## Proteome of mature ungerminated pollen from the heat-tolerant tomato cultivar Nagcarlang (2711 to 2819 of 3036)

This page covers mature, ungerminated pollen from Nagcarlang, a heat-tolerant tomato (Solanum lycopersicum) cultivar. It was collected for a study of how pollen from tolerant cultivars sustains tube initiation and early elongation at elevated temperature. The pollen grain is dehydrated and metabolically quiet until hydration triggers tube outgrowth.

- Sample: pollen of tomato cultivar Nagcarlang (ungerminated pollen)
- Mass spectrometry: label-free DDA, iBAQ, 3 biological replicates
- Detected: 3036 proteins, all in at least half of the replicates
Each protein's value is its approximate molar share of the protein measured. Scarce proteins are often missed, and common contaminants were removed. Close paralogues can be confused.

| Rank | Gene or accession | Name | Matched species | Amount (ppm) | Seen in |
| --- | --- | --- | --- | --- | --- |
| 2711 | Solyc01g112290.4.1Glutamate--tRNAligase | Solyc01g112290.4.1 Glutamate--tRNA ligase, chloroplastic/mitochondrial (AHRD V3.3 *** A0A2G3BWC0_CAPCH) |  | 4 | 2/3 |
| 2712 | CTI12_AA206430 | Solyc01g090590.3.1 Alpha/beta-Hydrolases superfamily protein (AHRD V3.3 *** A0A2U1P0W9_ARTAN) | Artemisia annua | 4 | 3/3 |
| 2713 | T459_14099 | Solyc11g033260.2.1 Pseudouridine-5-phosphate glycosidase (AHRD V3.3 *** A0A1U8FDI0_CAPAN) | Capsicum annuum | 4 | 2/3 |
| 2714 | CTI12_AA491770 | Solyc06g066090.3.1 AFG1-like ATPase family protein (AHRD V3.3 *** A0A2U1LH52_ARTAN) | Artemisia annua | 4 | 2/3 |
| 2715 | Solyc10g006350.3.1CONSTANSinteractingpro | Solyc10g006350.3.1 CONSTANS interacting protein 7 |  | 3.9 | 2/3 |
| 2716 | Solyc03g115460.3.1transmembraneprotein(A | Solyc03g115460.3.1 transmembrane protein (AHRD V3.3 *** AT3G12650.1) |  | 3.9 | 2/3 |
| 2717 | BVC80_1835g445 | Solyc11g069820.3.1 ABC transporter-like (AHRD V3.3 *** A0A200R5R6_9MAGN) | Macleaya cordata | 3.9 | 3/3 |
| 2718 | O81838 | Solyc07g063620.3.1 Membrane lipoprotein lipid attachment site-like protein, putative (DUF1223) (AHRD V3.3 *** O81838_ARATH) | Arabidopsis thaliana | 3.9 | 2/3 |
| 2719 | CQW23_24175 | Solyc10g085810.2.1 Vacuolar protein-sorting-associated protein 37-like protein 2 (AHRD V3.3 *** A0A2G2VU17_CAPBA) | Capsicum baccatum | 3.9 | 3/3 |
| 2720 | Solyc03g096920.3.1Exportin.1 | Solyc03g096920.3.1 Exportin.1 |  | 3.9 | 3/3 |
| 2721 | GA_TR9619_c0_g1_i1_g.30501 | Solyc07g062450.3.1 Rab3 GTPase-activating protein non-catalytic subunit (AHRD V3.3 *** A0A1J3DHA6_NOCCA) | Noccaea caerulescens | 3.9 | 3/3 |
| 2722 | Solyc03g120480.3.1PutativeeukaryoticLigT | Solyc03g120480.3.1 Putative eukaryotic LigT (AHRD V3.3 *** AT3G16230.2) |  | 3.9 | 3/3 |
| 2723 | Solyc02g093690.3.1ATPsynthasemitochondri | Solyc02g093690.3.1 ATP synthase mitochondrial .1 |  | 3.9 | 2/3 |
| 2724 | CQW23_17794 | Solyc07g063440.3.1 Trafficking protein particle complex II-specific subunit-like protein (AHRD V3.3 *** A0A2G2WF16_CAPBA) | Capsicum baccatum | 3.8 | 3/3 |
| 2725 | A0A2U1PJU9 | Solyc06g075080.4.1 NADH pyrophosphatase-like, NUDIX hydrolase domain-like protein (AHRD V3.3 *** A0A2U1PJU9_ARTAN) | Artemisia annua | 3.8 | 2/3 |
| 2726 | CTI12_AA255150 | Solyc03g093510.2.1 Alpha/beta-Hydrolases superfamily protein (AHRD V3.3 *** A0A2U1NKR4_ARTAN) | Artemisia annua | 3.8 | 2/3 |
| 2727 | Solyc12g042740.2.154-kDsignalrecognition | Solyc12g042740.2.1 54-kD signal recognition particle |  | 3.8 | 2/3 |
| 2728 | Solyc11g030710.2.1UPF03.1 | Solyc11g030710.2.1 UPF03.1 |  | 3.8 | 2/3 |
| 2729 | BVC80_8937g23 | Solyc07g006780.3.1 Carbohydrate kinase (AHRD V3.3 *** A0A200QIB4_9MAGN) | Macleaya cordata | 3.8 | 3/3 |
| 2730 | L195_g014842 | Solyc10g005250.4.1 AT hook motif-containing protein (AHRD V3.11 *-* tr | Trifolium pratense | 3.8 | 3/3 |
| 2731 | CFOL_v3_04058 | Solyc06g011520.4.1 ACT domain-containing protein (AHRD V3.3 *** A0A1Q3AXU4_CEPFO) | Cephalotus follicularis | 3.8 | 2/3 |
| 2732 | Shy3280Sca004_111 | Solyc11g042990.2.1 Kinase protein (AHRD V3.3 *** A0A2R4QNE4_9POAL) | Saccharum hybrid | 3.8 | 2/3 |
| 2733 | UBA1A | Solyc01g008970.4.1 RNA-binding (RRM/RBD/RNP motifs) family protein (AHRD V3.3 *-* F4IIL5_ARATH) | Arabidopsis thaliana | 3.8 | 3/3 |
| 2734 | GA_TR2679_c0_g1_i1_g.8614 | Solyc10g080520.3.1 E3 ubiquitin-protein ligase CHFR (AHRD V3.3 *** A0A1J3DBT4_NOCCA) | Noccaea caerulescens | 3.8 | 2/3 |
| 2735 | I6WZC5 | Solyc06g073960.4.1 Serine/threonine-protein phosphatase (AHRD V3.3 *** I6WZC5_SOLTU) | Solanum lycopersicum | 3.8 | 3/3 |
| 2736 | A0A2G3CDN8 | Solyc04g014460.4.1 THO complex subunit 4D (AHRD V3.3 *** A0A2G3CDN8_CAPCH) |  | 3.7 | 2/3 |
| 2737 | CTI12_AA019340 | Solyc02g043860.3.1 Insulinase (Peptidase family M16) family protein (AHRD V3.3 *** A0A2U1QK83_ARTAN) | Artemisia annua | 3.7 | 3/3 |
| 2738 | CFOL_v3_04981 | Solyc09g089940.1.1 DUF2828 domain-containing protein (AHRD V3.3 *** A0A1Q3B0Q4_CEPFO) | Cephalotus follicularis | 3.7 | 3/3 |
| 2739 | CQW23_15249 | Solyc06g066610.4.1 Golgin candidate 5 (AHRD V3.3 *** A0A2G2WLI4_CAPBA) | Capsicum baccatum | 3.7 | 3/3 |
| 2740 | T459_20785 | Solyc11g013460.2.1 Dephospho-CoA kinase (AHRD V3.3 *** A0A1U8FC11_CAPAN) | Capsicum annuum | 3.7 | 3/3 |
| 2741 | Solyc08g067090.4.1cyclophilin-likeprotei | Solyc08g067090.4.1 cyclophilin-like protein |  | 3.7 | 3/3 |
| 2742 | CTI12_AA149070 | Solyc02g086600.3.1 Polyribonucleotide nucleotidyltransferase (AHRD V3.3 *** A0A2U1PID0_ARTAN) | Artemisia annua | 3.7 | 3/3 |
| 2743 | HGL1 | Solyc08g075530.3.1 Alpha glucosidase-like protein (AHRD V3.3 *** Q93Y12_ARATH) | Arabidopsis thaliana | 3.7 | 3/3 |
| 2744 | Solyc07g055860.4.1type5proteinserine/thr | Solyc07g055860.4.1 type 5 protein serine/threonine phosphatase 62 kDa isoform |  | 3.7 | 3/3 |
| 2745 | Solyc09g098550.4.1plantUBXdomain-contain | Solyc09g098550.4.1 plant UBX domain-containing protein .1 |  | 3.6 | 3/3 |
| 2746 | CFOL_v3_01271 | Solyc03g043910.3.1 BSD domain-containing protein (AHRD V3.3 *** A0A1Q3AQ21_CEPFO) | Cephalotus follicularis | 3.6 | 2/3 |
| 2747 | CQW23_18031 | Solyc07g065320.4.1 ABC transporter C family member 3 (AHRD V3.3 *** A0A2G2WFH5_CAPBA) | Capsicum baccatum | 3.6 | 3/3 |
| 2748 | Solyc10g079210.2.1Glycosyltransferase-li | Solyc10g079210.2.1 Glycosyltransferase-like KOBITO.1 |  | 3.6 | 2/3 |
| 2749 | A0A147KHG0 | Solyc11g010300.2.1 3,4-dihydroxy-2-butanone 4-phosphate synthase (AHRD V3.3 *** A0A147KHG0_9ACTN) | Thermobifida cellulosilytica | 3.6 | 3/3 |
| 2750 | Solyc08g068350.3.1transmembraneprotein(A | Solyc08g068350.3.1 transmembrane protein (AHRD V3.3 *** AT4G32750.1) |  | 3.6 | 2/3 |
| 2751 | BVC80_441g92 | Solyc09g065860.3.1 Phosphoribulokinase/uridine kinase (AHRD V3.3 *** A0A200Q4F8_9MAGN) | Macleaya cordata | 3.6 | 3/3 |
| 2752 | Solyc06g060160.3.1CELLULOSESYNTHASEINTER | Solyc06g060160.3.1 CELLULOSE SYNTHASE INTERACTIVE 3 (AHRD V3.3 *-* AT1G77460.4) |  | 3.6 | 3/3 |
| 2753 | AGD3_0 | Solyc03g118260.3.1 Adp-ribosylation factor gtpase-activating protein agd3 (AHRD V3.3 *** A0A1J6J465_NICAT) | Nicotiana attenuata | 3.6 | 2/3 |
| 2754 | T459_26536 | Solyc10g079720.2.1 Cystathionine beta-lyase (AHRD V3.3 *** A0A1U8EBG6_CAPAN) | Capsicum annuum | 3.6 | 3/3 |
| 2755 | T459_05266 | Solyc02g071350.3.1 ABC transporter B family member 9 (AHRD V3.3 *** A0A2G3A7K1_CAPAN) | Capsicum annuum | 3.5 | 3/3 |
| 2756 | BVC80_1695g13 | Solyc01g111680.5.1 Ubiquitin-conjugating enzyme (AHRD V3.11 *** tr | Macleaya cordata | 3.5 | 3/3 |
| 2757 | Solyc08g074280.4.1Beta-lactamasedomain-c | Solyc08g074280.4.1 Beta-lactamase domain-containing protein/AB.1 |  | 3.5 | 3/3 |
| 2758 | At1g53770 | Solyc06g063120.4.1 O-fucosyltransferase family protein (AHRD V3.3 *** F4HTC2_ARATH) | Arabidopsis thaliana | 3.5 | 2/3 |
| 2759 | A0A2G2YLB4 | Solyc10g086550.2.1 ATP-dependent zinc metalloprotease FTSH 3, mitochondrial (AHRD V3.3 *** A0A2G2YLB4_CAPAN) | Capsicum annuum | 3.5 | 3/3 |
| 2760 | CQW23_25823 | Solyc05g006910.4.1 AMP deaminase (AHRD V3.3 *** A0A2G2VM22_CAPBA) | Capsicum baccatum | 3.4 | 2/3 |
| 2761 | CQW23_21812 | Solyc09g005120.3.1 DnaJ protein ERDJ3A (AHRD V3.3 *** A0A2G2VZ69_CAPBA) | Capsicum baccatum | 3.4 | 2/3 |
| 2762 | Solyc04g081940.3.1Complex.1 | Solyc04g081940.3.1 Complex.1 |  | 3.4 | 2/3 |
| 2763 | CTI12_AA479370 | Solyc03g033620.3.1 Serine carboxypeptidase S28 family protein (AHRD V3.3 *** A0A2U1LKS7_ARTAN) | Artemisia annua | 3.4 | 3/3 |
| 2764 | Solyc09g005900.2.1centrosomalproteinof13 | Solyc09g005900.2.1 centrosomal protein of 135 kDa-like protein (AHRD V3.3 *** AT2G37370.3) |  | 3.4 | 2/3 |
| 2765 | CTI12_AA243290 | Solyc09g005130.5.1 ARM repeat superfamily protein (AHRD V3.11 *** tr | Artemisia annua | 3.4 | 2/3 |
| 2766 | CQW23_29727 | Solyc09g064440.4.1 ABC transporter C family member 13 (AHRD V3.3 *** A0A2G2VCG3_CAPBA) | Capsicum baccatum | 3.4 | 2/3 |
| 2767 | T459_18772 | Solyc07g006330.2.1 Mannosyltransferase (AHRD V3.3 *** A0A2G2YZQ2_CAPAN) | Capsicum annuum | 3.4 | 2/3 |
| 2768 | T459_11749 | Solyc03g034080.5.1 Acidic leucine-rich nuclear phosphoprotein 32-related protein (AHRD V3.11 *-* tr | Capsicum annuum | 3.4 | 3/3 |
| 2769 | CQW23_28900 | Solyc12g089340.2.1 Vacuolar protein sorting-associated protein 35 (AHRD V3.3 *** A0A2G2VHW8_CAPBA) | Capsicum baccatum | 3.3 | 3/3 |
| 2770 | Solyc07g056220.3.1ProteinVACUOLELES.1 | Solyc07g056220.3.1 Protein VACUOLELES.1 |  | 3.3 | 3/3 |
| 2771 | L195_g012426 | Solyc06g065710.3.1 Sister chromatid cohesion PDS5-like protein (AHRD V3.3 *-* A0A2K3PKD0_TRIPR) | Trifolium pratense | 3.3 | 3/3 |
| 2772 | MA16_Dca020076 | Solyc01g099110.4.1 Xaa-Pro aminopeptidase (AHRD V3.3 *** A0A2I0XJM9_9ASPA) | Dendrobium catenatum | 3.3 | 2/3 |
| 2773 | CQW23_17837 | Solyc07g063010.3.1 3-hydroxybutyryl-CoA dehydrogenase (AHRD V3.3 *** A0A2G2WF04_CAPBA) | Capsicum baccatum | 3.3 | 3/3 |
| 2774 | T459_07271 | Solyc09g098240.4.1 Importin beta-like SAD2 (AHRD V3.3 *** A0A1U8GC41_CAPAN) | Capsicum annuum | 3.3 | 3/3 |
| 2775 | E5GBJ3 | Solyc10g051330.3.1 Protein kinase family protein (AHRD V3.3 *-* E5GBJ3_CUCME) | Cucumis melo | 3.3 | 2/3 |
| 2776 | CQW23_25893 | Solyc05g006430.3.1 Formin-like protein (AHRD V3.3 *** A0A2G2VM92_CAPBA) | Capsicum baccatum | 3.3 | 3/3 |
| 2777 | Solyc03g033650.3.1alteredinheritanceofmi | Solyc03g033650.3.1 altered inheritance of mitochondria protein (AHRD V3.3 *** AT3G51100.1) |  | 3.3 | 2/3 |
| 2778 | A0A2U1PDG2 | Solyc09g082680.3.1 Dymeclin (AHRD V3.3 *** A0A2U1PDG2_ARTAN),Pfam:PF09742 | Artemisia annua | 3.3 | 3/3 |
| 2779 | T459_21862 | Solyc01g095210.3.1 Golgin candidate 4 (AHRD V3.3 *** A0A2G2YY90_CAPAN) | Capsicum annuum | 3.3 | 2/3 |
| 2780 | Solyc02g021620.3.1Cation-chloridecotrans | Solyc02g021620.3.1 Cation-chloride cotransporter.1 |  | 3.3 | 3/3 |
| 2781 | T459_10312 | Solyc03g114600.5.1 LAG1 longevity assurance-like protein 1 (AHRD V3.11 *** tr | Capsicum annuum | 3.3 | 3/3 |
| 2782 | A0A2G2XVT4 | Solyc09g031780.3.1 Protein, chloroplastic (AHRD V3.3 *** A0A2G2XVT4_CAPAN) | Capsicum annuum | 3.2 | 3/3 |
| 2783 | K4B675 | Solyc02g061850.4.1 Phospholipase D (AHRD V3.3 *** K4B675_SOLLC) |  | 3.2 | 3/3 |
| 2784 | BVC80_1823g43 | Solyc02g083290.4.1 Protein kinase domain (AHRD V3.3 *** A0A200QZU4_9MAGN) | Macleaya cordata | 3.2 | 3/3 |
| 2785 | LOC109006614 | Solyc01g111690.3.1 trafficking protein particle complex subunit 2-like protein (AHRD V3.3 *** A0A2I4GC85_9ROSI) | Juglans regia | 3.2 | 2/3 |
| 2786 | Solyc07g042910.4.1transmembraneprotein(A | Solyc07g042910.4.1 transmembrane protein (AHRD V3.3 *** AT5G58100.2) |  | 3.2 | 3/3 |
| 2787 | BVC80_9093g139 | Solyc05g052490.3.1 Nucleoside phosphatase GDA1/CD39 (AHRD V3.3 *** A0A200PX71_9MAGN) | Macleaya cordata | 3.2 | 3/3 |
| 2788 | A0A2G3DGP3 | Solyc01g086750.4.1 Clustered mitochondria protein (AHRD V3.11 *** tr |  | 3.2 | 3/3 |
| 2789 | Solyc03g124050.3.1Pollenreceptor-likekin | Solyc03g124050.3.1 Pollen receptor-like kinase.1 |  | 3.2 | 3/3 |
| 2790 | Os01g0514300 | Solyc02g086330.5.1 HEAT repeat-containing protein-like (AHRD V3.11 *** tr | Oryza sativa | 3.2 | 3/3 |
| 2791 | Q96347 | Solyc02g091190.5.1 Protein-lysine N-methyltransferase (AHRD V3.11 *** tr | Brassica napus | 3.2 | 3/3 |
| 2792 | CQW23_15304 | Solyc06g069130.4.1 Kinesin-like protein (AHRD V3.3 *** A0A2G2WLN7_CAPBA) | Capsicum baccatum | 3.2 | 3/3 |
| 2793 | Solyc09g009890.4.1heterogeneousnuclearri | Solyc09g009890.4.1 heterogeneous nuclear ribonucleoprotein R isoform .1 |  | 3.2 | 2/3 |
| 2794 | A0A2G3C1Z1 | Solyc07g062070.3.1 Ribokinase (AHRD V3.3 *** A0A2G3C1Z1_CAPCH) |  | 3.2 | 3/3 |
| 2795 | CQW23_27339 | Solyc11g012150.3.1 Transcription initiation factor IIF subunit alpha (AHRD V3.3 *** A0A2G2VDD5_CAPBA) | Capsicum baccatum | 3.2 | 3/3 |
| 2796 | DIN10 | Solyc07g007930.3.1 Raffinose synthase family protein (AHRD V3.3 *** F4K470_ARATH) | Arabidopsis thaliana | 3.2 | 3/3 |
| 2797 | Solyc03g005150.3.1Sugartransporterprotei | Solyc03g005150.3.1 Sugar transporter protein 13 |  | 3.2 | 2/3 |
| 2798 | CQW23_25005 | Solyc10g078760.2.1 Late embryogenesis abundant protein (AHRD V3.3 *** A0A2G2VWE8_CAPBA) | Capsicum baccatum | 3.1 | 2/3 |
| 2799 | T459_18928 | Solyc07g005033.1.1 Plasma membrane ATPase (AHRD V3.3 *** A0A1U8H8S9_CAPAN) | Capsicum annuum | 3.1 | 3/3 |
| 2800 | LOC109018468 | Solyc09g065480.2.1 type I inositol polyphosphate 5-phosphatase 4-like (AHRD V3.3 *** A0A2I4HJ41_9ROSI) | Juglans regia | 3.1 | 2/3 |
| 2801 | Solyc04g025300.3.1sgs3innateimmunerespon | Solyc04g025300.3.1 sgs3 innate immune response protein |  | 3.1 | 3/3 |
| 2802 | CFOL_v3_00154 | Solyc07g022920.3.1 BSD domain-containing protein (AHRD V3.3 *** A0A1Q3AM20_CEPFO) | Cephalotus follicularis | 3.1 | 2/3 |
| 2803 | Solyc07g042550.3.1sucrosesynthase | Solyc07g042550.3.1 sucrose synthase |  | 3.1 | 3/3 |
| 2804 | Solyc07g007140.3.1MAPkinasekinasekinase4 | Solyc07g007140.3.1 MAP kinase kinase kinase 44 |  | 3.1 | 3/3 |
| 2805 | Solyc10g085360.3.1Beta-fructofuranosidas | Solyc10g085360.3.1 Beta-fructofuranosidase, insoluble isoenzyme.1 |  | 3.1 | 2/3 |
| 2806 | Solyc04g005340.2.1Alpha-1 | Solyc04g005340.2.1 Alpha-1,4-glucan-protein synthase [udp-forming].1 |  | 3.1 | 2/3 |
| 2807 | T459_00464 | Solyc08g079620.3.1 ATP-dependent Clp protease proteolytic subunit (AHRD V3.3 *** A0A1U8GA15_CAPAN) | Capsicum annuum | 3 | 2/3 |
| 2808 | At2g47090 | Solyc01g068390.3.1 Zinc ion binding/nucleic acid binding protein (AHRD V3.3 *-* F4IK69_ARATH) | Arabidopsis thaliana | 3 | 3/3 |
| 2809 | VPS13 | Solyc08g077490.2.1 Vacuolar protein sorting 13 (AHRD V3.3 *-* J7FHV5_MESCR) | Mesembryanthemum crystallinum | 3 | 2/3 |
| 2810 | CTI12_AA149200 | Solyc02g085220.4.1 Vacuolar sorting protein 39 (AHRD V3.3 *** A0A2U1PI44_ARTAN) | Artemisia annua | 3 | 3/3 |
| 2811 | CQW23_30413 | Solyc01g105340.4.1 Chaperone protein DnaJ (AHRD V3.3 *** A0A2G2VAL8_CAPBA) | Capsicum baccatum | 3 | 3/3 |
| 2812 | C7419_10876 | Solyc02g068380.3.1 Allantoate deiminase/N-carbamoyl-L-amino-acid hydrolase (AHRD V3.3 *** A0A316ELX8_9BURK) | Cupriavidus plantarum | 3 | 3/3 |
| 2813 | CQW23_21141 | Solyc09g008400.3.1 Serine/threonine protein phosphatase 2A regulatory subunit (AHRD V3.3 *** A0A2G2VX63_CAPBA) | Capsicum baccatum | 3 | 3/3 |
| 2814 | T459_27246 | Solyc05g013040.3.1 ARF guanine-nucleotide exchange factor GNOM (AHRD V3.3 *** A0A1U8HBB7_CAPAN) | Capsicum annuum | 3 | 3/3 |
| 2815 | Solyc04g008270.4.1annexin8 | Solyc04g008270.4.1 annexin 8 |  | 3 | 2/3 |
| 2816 | T459_08767 | Solyc12g013560.2.1 PAP-specific phosphatase HAL2-like (AHRD V3.3 *** A0A2G2ZXI6_CAPAN) | Capsicum annuum | 3 | 2/3 |
| 2817 | A0A2I4DW83 | Solyc02g091725.2.1 protein RMD5 homolog A (AHRD V3.11 *** tr | Juglans regia | 3 | 2/3 |
| 2818 | Solyc11g033270.2.1MAPkinasekinasekinase8 | Solyc11g033270.2.1 MAP kinase kinase kinase 82 |  | 3 | 3/3 |
| 2819 | Solyc03g119650.3.1DENNdomainandWDrepeat- | Solyc03g119650.3.1 DENN domain and WD repeat-containing protein SC.1 |  | 3 | 3/3 |